BIN1, Bridging integrator 1, Equus caballus [A0A3Q2KPL5]

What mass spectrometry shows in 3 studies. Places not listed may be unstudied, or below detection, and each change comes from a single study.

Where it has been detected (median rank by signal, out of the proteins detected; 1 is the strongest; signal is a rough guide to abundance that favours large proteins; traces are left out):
* endometrium: no. 940 of 2000 (1 study)
* common digital extensor tendon: no. 1400 of 3800 (1 study)
* superficial digital flexor tendon: no. 1600 of 4600 (1 study)
* deep digital flexor tendon: no. 1500 of 3900 (1 study)
* myofibroblasts: no. 1600 of 3200 (1 study)